# Guanine nucleotide-binding protein subunit alpha-11 (GNA11) in Canis lupus

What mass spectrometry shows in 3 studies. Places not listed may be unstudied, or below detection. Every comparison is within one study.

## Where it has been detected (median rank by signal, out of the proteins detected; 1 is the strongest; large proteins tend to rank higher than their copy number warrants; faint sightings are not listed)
- endothelial colony-forming cells; no. 1400 of 7200 (1 study)

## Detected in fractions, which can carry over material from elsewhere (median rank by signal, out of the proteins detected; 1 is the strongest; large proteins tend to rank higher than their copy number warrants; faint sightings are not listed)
- dog uterine stromal cells, extracellular vesicles; no. 280 of 2200 (1 study)

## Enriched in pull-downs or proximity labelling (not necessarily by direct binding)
- Pals1-APEX2-EGFP with H2O2 (0 min) vs no-peroxide control [streptavidin pull-downs of APEX2 proximity-labelled proteins from MDCK-II cells]: quantified only in Pals1 0 min (n=3)